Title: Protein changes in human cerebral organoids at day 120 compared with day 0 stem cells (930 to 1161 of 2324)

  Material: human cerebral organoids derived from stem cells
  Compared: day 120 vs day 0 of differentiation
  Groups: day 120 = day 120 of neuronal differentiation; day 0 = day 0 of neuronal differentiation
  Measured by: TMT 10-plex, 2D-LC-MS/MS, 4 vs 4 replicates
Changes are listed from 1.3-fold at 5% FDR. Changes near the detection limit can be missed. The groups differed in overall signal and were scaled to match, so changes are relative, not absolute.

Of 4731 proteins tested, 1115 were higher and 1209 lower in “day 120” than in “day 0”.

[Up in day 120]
gene	protein	fold	same_direction_in
SRCIN1	SRC kinase signaling inhibitor 1	1.9×	3/3
PRKCB	Protein kinase C beta type	1.9×	3/3
FAM169A	Soluble lamin-associated protein of 75 kDa	1.9×	4/4
EPHX2	Bifunctional epoxide hydrolase 2	1.9×	4/4
AMPD2	AMP deaminase 2	1.9×	4/4
CYFIP2	Cytoplasmic FMR1-interacting protein 2	1.9×	4/4
CARS1	Cysteine--tRNA ligase, cytoplasmic	1.9×	4/4
STAM	Signal transducing adapter molecule 1	1.9×	4/4
DYNLRB1	Dynein light chain roadblock-type 1	1.9×	4/4
RTN4	Reticulon-4	1.9×	4/4
GDPD1	Lysophospholipase D GDPD1	1.9×	4/4
LRRC20	Leucine-rich repeat-containing protein 20	1.9×	3/3
CORO1C	Coronin-1C	1.9×	4/4
CA2	Carbonic anhydrase 2	1.9×	4/4
CLCN6	H(+)/Cl(-) exchange transporter 6	1.9×	4/4
CD59	CD59 glycoprotein	1.9×	4/4
GDAP1L1	Ganglioside-induced differentiation-associated protein 1-like 1	1.9×	4/4
CD44	CD44 antigen	1.9×	4/4
BPGM	Bisphosphoglycerate mutase	1.9×	4/4
PDXK	Pyridoxal kinase	1.9×	4/4
KLC1	Kinesin light chain 1	1.9×	4/4
CACNA2D2	Voltage-dependent calcium channel subunit alpha-2/delta-2	1.9×	4/4
HS6ST1	Heparan-sulfate 6-O-sulfotransferase 1	1.9×	2/2
RAB2A	Ras-related protein Rab-2A	1.9×	4/4
CAPN2	Calpain-2 catalytic subunit	1.9×	4/4
MAPK3	Mitogen-activated protein kinase 3	1.9×	4/4
HINT3	Adenosine 5'-monophosphoramidase HINT3	1.9×	4/4
ESD	S-formylglutathione hydrolase	1.9×	4/4
DTX3	Probable E3 ubiquitin-protein ligase DTX3	1.9×	2/2
PRKACA	cAMP-dependent protein kinase catalytic subunit alpha	1.9×	4/4
RBBP9	Serine hydrolase RBBP9	1.9×	2/2
INS/INS-IGF2	Insulin	1.9×	4/4
PLXNA4	Plexin-A4	1.9×	3/3
ANK2	Ankyrin-2	1.9×	4/4
TOLLIP	Toll-interacting protein	1.9×	3/3
RAP1GDS1	Rap1 GTPase-GDP dissociation stimulator 1	1.9×	4/4
ROBO2	Roundabout homolog 2	1.9×	3/3
GMFB	Glia maturation factor beta	1.9×	4/4
EVI5L	EVI5-like protein	1.9×	3/3
SH3GL1	Endophilin-A2	1.9×	4/4
SCCPDH	Saccharopine dehydrogenase-like oxidoreductase	1.8×	4/4
ERI3	ERI1 exoribonuclease 3	1.8×	4/4
CRBN	Protein cereblon	1.8×	2/2
TBCA	Tubulin-specific chaperone A	1.8×	4/4
PPP1R9B	Neurabin-2	1.8×	4/4
ARFGAP3	ADP-ribosylation factor GTPase-activating protein 3	1.8×	4/4
TRIM46	Tripartite motif-containing protein 46	1.8×	3/3
GGCT	Gamma-glutamylcyclotransferase	1.8×	2/2
TMEM65	Transmembrane protein 65	1.8×	4/4
PPP3CA	Protein phosphatase 3 catalytic subunit alpha	1.8×	4/4
ADPRS	ADP-ribosylhydrolase ARH3	1.8×	4/4
NAPB	Beta-soluble NSF attachment protein	1.8×	4/4
PFDN2	Prefoldin subunit 2	1.8×	4/4
SGTA	Small glutamine-rich tetratricopeptide repeat-containing protein alpha	1.8×	4/4
SERPINB6	Serpin B6	1.8×	2/2
PGLS	6-phosphogluconolactonase	1.8×	4/4
NUTF2	Nuclear transport factor 2	1.8×	4/4
IGSF8	Immunoglobulin superfamily member 8	1.8×	4/4
PLCD1	1-phosphatidylinositol 4,5-bisphosphate phosphodiesterase delta-1	1.8×	4/4
NEO1	Neogenin	1.8×	4/4
NTRK2	BDNF/NT-3 growth factors receptor	1.8×	4/4
DCTN1	Dynactin subunit 1	1.8×	4/4
VPS35	Vacuolar protein sorting-associated protein 35	1.8×	4/4
DIP2B	Disco-interacting protein 2 homolog B	1.8×	4/4
IP6K1	Inositol hexakisphosphate kinase 1	1.8×	4/4
GNAZ	Guanine nucleotide-binding protein G(z) subunit alpha	1.8×	4/4
HAGH	Hydroxyacylglutathione hydrolase, mitochondrial	1.8×	4/4
A0A1W2PNV4	Actin-related protein 2/3 complex subunit 1A	1.8×	4/4
SYP	Synaptophysin	1.8×	4/4
SH3GLB1	Endophilin-B1	1.8×	4/4
PTGFRN	Prostaglandin F2 receptor negative regulator	1.8×	4/4
RAB33A	Ras-related protein Rab-33A	1.8×	3/3
BCHE	Cholinesterase	1.8×	4/4
RAP1A	Ras-related protein Rap-1A	1.8×	4/4
NR2F1	COUP transcription factor 1	1.8×	4/4
GBE1	1,4-alpha-glucan-branching enzyme	1.8×	4/4
DCC	Netrin receptor DCC	1.8×	4/4
VBP1	Prefoldin subunit 3	1.8×	4/4
SCARB2	Lysosome membrane protein 2	1.8×	4/4
EEF1G	Elongation factor 1-gamma	1.8×	4/4
ERC1	ELKS/Rab6-interacting/CAST family member 1	1.8×	3/3
CD81	CD81 antigen	1.8×	4/4
TBC1D10B	TBC1 domain family member 10B	1.8×	3/3
ASL	Argininosuccinate lyase	1.8×	4/4
CALB1	Calbindin	1.8×	4/4
CEP170	Centrosomal protein of 170 kDa	1.8×	4/4
SOD1	Superoxide dismutase [Cu-Zn]	1.8×	4/4
PON2	Serum paraoxonase/arylesterase 2	1.8×	4/4
BSCL2	Seipin	1.8×	4/4
YWHAH	14-3-3 protein eta	1.8×	4/4
KIF21B	Kinesin-like protein KIF21B	1.8×	4/4
EFNB1	Ephrin-B1	1.8×	4/4
EBF1/EBF2	Transcription factor COE1	1.8×	4/4
PIGO	GPI ethanolamine phosphate transferase 3, catalytic subunit	1.8×	4/4
DNM3	Dynamin-3	1.8×	4/4
GDI2	Rab GDP dissociation inhibitor beta	1.8×	4/4
GAD1/GAD2	Glutamate decarboxylase 1	1.8×	2/2
BRK1	Protein BRICK1	1.8×	4/4
COTL1	Coactosin-like protein	1.8×	4/4
RABGAP1	Rab GTPase-activating protein 1	1.8×	4/4
RABGEF1	Rab5 GDP/GTP exchange factor	1.8×	4/4
EPN1	Epsin-1	1.8×	4/4
RAPGEF2	Rap guanine nucleotide exchange factor 2	1.8×	3/3
CD47	Leukocyte surface antigen CD47	1.8×	4/4
TBCK	TBC domain-containing protein kinase-like protein	1.8×	2/2
RILPL1	RILP-like protein 1	1.8×	2/2
CUL5	Cullin-5	1.8×	4/4
CAB39	Calcium-binding protein 39	1.8×	4/4
HMOX2	Heme oxygenase 2	1.8×	4/4
LLGL1	Lethal(2) giant larvae protein homolog 1	1.8×	4/4
SEC24C	Protein transport protein Sec24C	1.8×	4/4
PPP1R7	Protein phosphatase 1 regulatory subunit 7	1.8×	4/4
PPME1	Protein phosphatase methylesterase 1	1.8×	4/4
MEGF10	Multiple epidermal growth factor-like domains protein 10	1.8×	2/2
RAB2B	Ras-related protein Rab-2B	1.8×	4/4
STAMBP	STAM-binding protein	1.8×	4/4

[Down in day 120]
gene_name	name	fold	same_direction_in
C1QBP	Complement component 1 Q subcomponent-binding protein, mitochondrial	1.9×	4/4
TPX2	Targeting protein for Xklp2	1.9×	4/4
ABCC1	Multidrug resistance-associated protein 1	1.9×	4/4
HSP90B1	Endoplasmin	1.9×	4/4
CDC23	Cell division cycle protein 23 homolog	1.9×	4/4
TIMM44	Mitochondrial import inner membrane translocase subunit TIM44	1.9×	4/4
MSH6	DNA mismatch repair protein Msh6	1.9×	4/4
SMARCD2	SWI/SNF-related matrix-associated actin-dependent regulator of chromatin subfamily D member 2	1.9×	3/3
NDUFS6	NADH dehydrogenase [ubiquinone] iron-sulfur protein 6, mitochondrial	1.9×	4/4
NDC80	Kinetochore protein NDC80 homolog	1.9×	4/4
MRPL58	Large ribosomal subunit protein mL62	1.9×	4/4
SSBP1	Single-stranded DNA-binding protein, mitochondrial	1.9×	4/4
ERH	Enhancer of rudimentary homolog	1.9×	4/4
OXA1L	Mitochondrial inner membrane protein OXA1L	1.9×	3/3
RPS23	Small ribosomal subunit protein uS12	1.9×	4/4
ASNS	Asparagine synthetase [glutamine-hydrolyzing]	1.9×	4/4
HNRNPAB	Heterogeneous nuclear ribonucleoprotein A/B	1.9×	4/4
MRPS26	Small ribosomal subunit protein mS26	1.9×	2/2
MRPL17	Large ribosomal subunit protein bL17m	1.9×	4/4
BRD3	Bromodomain-containing protein 3	1.9×	4/4
RPL13A	Large ribosomal subunit protein uL13	1.9×	4/4
ZNF444	Zinc finger protein 444	1.9×	2/2
PPIC	Peptidyl-prolyl cis-trans isomerase C	1.9×	2/2
RFC3	Replication factor C subunit 3	1.9×	4/4
DAP3	Small ribosomal subunit protein mS29	1.9×	4/4
SUPT4H1	Transcription elongation factor SPT4	1.8×	2/2
SUV39H2	Histone-lysine N-methyltransferase SUV39H2	1.8×	4/4
RPS12	Small ribosomal subunit protein eS12	1.8×	4/4
NDUFA7	NADH dehydrogenase [ubiquinone] 1 alpha subcomplex subunit 7	1.8×	4/4
ARMCX1	Armadillo repeat-containing X-linked protein 1	1.8×	3/3
MAIP1	m-AAA protease-interacting protein 1, mitochondrial	1.8×	2/2
CAAP1	Caspase activity and apoptosis inhibitor 1	1.8×	2/2
PLCH1	1-phosphatidylinositol 4,5-bisphosphate phosphodiesterase eta-1	1.8×	4/4
DNAJC10	DnaJ homolog subfamily C member 10	1.8×	4/4
FADS1	Acyl-CoA (8-3)-desaturase	1.8×	4/4
RFC4	Replication factor C subunit 4	1.8×	4/4
POLR2J/POLR2J3/POLR2J2	DNA-directed RNA polymerase II subunit RPB11-a	1.8×	4/4
SLC6A9	Sodium- and chloride-dependent glycine transporter 1	1.8×	2/2
RBM28	RNA-binding protein 28	1.8×	4/4
ZMPSTE24	CAAX prenyl protease 1 homolog	1.8×	4/4
RCOR2	REST corepressor 2	1.8×	4/4
PPIB	Peptidyl-prolyl cis-trans isomerase B	1.8×	4/4
UBR5	E3 ubiquitin-protein ligase UBR5	1.8×	4/4
EIF4A1	Eukaryotic initiation factor 4A-I	1.8×	4/4
PRC1	Protein regulator of cytokinesis 1	1.8×	4/4
JMJD1C	Probable JmjC domain-containing histone demethylation protein 2C	1.8×	2/2
DNAJB6	DnaJ homolog subfamily B member 6	1.8×	4/4
RPS15	Small ribosomal subunit protein uS19	1.8×	4/4
MIX23	Protein MIX23	1.8×	4/4
FBL	rRNA 2'-O-methyltransferase fibrillarin	1.8×	4/4
VRK1	Serine/threonine-protein kinase VRK1	1.8×	4/4
NT5DC2	5'-nucleotidase domain-containing protein 2	1.8×	4/4
MRPS16	Small ribosomal subunit protein bS16m	1.8×	3/3
INTS1	Integrator complex subunit 1	1.8×	4/4
PPHLN1	Periphilin-1	1.8×	3/3
RPL23A	Large ribosomal subunit protein uL23	1.8×	4/4
MGME1	Mitochondrial genome maintenance exonuclease 1	1.8×	3/3
RPLP2	Large ribosomal subunit protein P2	1.8×	4/4
RRAS2	Ras-related protein R-Ras2	1.8×	4/4
ZMYND8	Zinc finger MYND-type containing 8	1.8×	4/4
DDX3X	ATP-dependent RNA helicase DDX3X	1.8×	4/4
LSG1	Large subunit GTPase 1 homolog	1.8×	4/4
RPS21	Small ribosomal subunit protein eS21	1.8×	4/4
CCDC47	PAT complex subunit CCDC47	1.8×	4/4
ZMYM2	Zinc finger MYM-type protein 2	1.8×	4/4
SRPK1	SRSF protein kinase 1	1.8×	3/3
MRPL21	Large ribosomal subunit protein bL21m	1.8×	3/3
NUP210	Nuclear pore membrane glycoprotein 210	1.8×	4/4
MRPL37	Large ribosomal subunit protein mL37	1.8×	4/4
PDK3	[Pyruvate dehydrogenase (acetyl-transferring)] kinase isozyme 3, mitochondrial	1.8×	4/4
PTRH2	Peptidyl-tRNA hydrolase 2, mitochondrial	1.8×	4/4
NOMO2/NOMO3/NOMO1	BOS complex subunit NOMO2	1.8×	4/4
HAUS1	HAUS augmin-like complex subunit 1	1.8×	2/2
TIMM13	Mitochondrial import inner membrane translocase subunit Tim13	1.8×	4/4
RRP9	U3 small nucleolar RNA-interacting protein 2	1.8×	4/4
PHB1	Prohibitin 1	1.8×	4/4
MGST1	Microsomal glutathione S-transferase 1	1.8×	4/4
HACL1	2-hydroxyacyl-CoA lyase 1	1.8×	3/3
BCCIP	BRCA2 and CDKN1A-interacting protein	1.8×	4/4
MICU1	Calcium uptake protein 1, mitochondrial	1.8×	2/2
SMARCA1	SWI/SNF-related matrix-associated actin-dependent regulator of chromatin subfamily A member 1	1.8×	4/4
PYCR1	Pyrroline-5-carboxylate reductase 1, mitochondrial	1.8×	4/4
BCKDK	Branched-chain alpha-ketoacid dehydrogenase kinase	1.8×	3/3
RPL12	Large ribosomal subunit protein uL11	1.8×	4/4
MRPS25	Small ribosomal subunit protein mS25	1.8×	3/3
IGF2R	Cation-independent mannose-6-phosphate receptor	1.8×	4/4
ISG20L2	Interferon-stimulated 20 kDa exonuclease-like 2	1.8×	2/2
NFU1	NFU1 iron-sulfur cluster scaffold homolog, mitochondrial	1.8×	4/4
POLRMT	DNA-directed RNA polymerase, mitochondrial	1.8×	3/3
UQCRB	Cytochrome b-c1 complex subunit 7	1.8×	4/4
DBT	Lipoamide acyltransferase component of branched-chain alpha-keto acid dehydrogenase complex, mitochondrial	1.8×	4/4
TIMM50	Mitochondrial import inner membrane translocase subunit TIM50	1.8×	4/4
RPL18A	Large ribosomal subunit protein eL20	1.8×	4/4
RPL7	Large ribosomal subunit protein uL30	1.8×	4/4
MTF2	Metal-response element-binding transcription factor 2	1.8×	2/2
RPS27	Small ribosomal subunit protein eS27	1.8×	4/4
ACLY	ATP-citrate synthase	1.8×	4/4
NUP107	Nuclear pore complex protein Nup107	1.8×	4/4
CTBP2	C-terminal-binding protein 2	1.8×	4/4
GLE1	mRNA export factor GLE1	1.8×	4/4
FAM136A	Protein FAM136A	1.8×	4/4
CEMIP2	Cell surface hyaluronidase CEMIP2	1.8×	4/4
CSDE1	Cold shock domain-containing protein E1	1.8×	4/4
YBEY	Endoribonuclease YbeY	1.8×	3/3
FLNA	Filamin-A	1.8×	4/4
RPL38	Large ribosomal subunit protein eL38	1.8×	4/4
CBX3	Chromobox protein homolog 3	1.8×	4/4
RPL35A	Large ribosomal subunit protein eL33	1.8×	4/4
RARS2	Probable arginine--tRNA ligase, mitochondrial	1.8×	4/4
ZNF638	Zinc finger protein 638	1.8×	4/4
AKAP8	A-kinase anchor protein 8	1.8×	4/4
PGAM5	Serine/threonine-protein phosphatase PGAM5, mitochondrial	1.8×	4/4
B4DLN1	Mitochondrial dicarboxylate carrier	1.8×	4/4
AFG3L2	Mitochondrial inner membrane m-AAA protease component AFG3L2	1.8×	4/4
TPR	Nucleoprotein TPR	1.8×	4/4
NRDC	Nardilysin	1.8×	4/4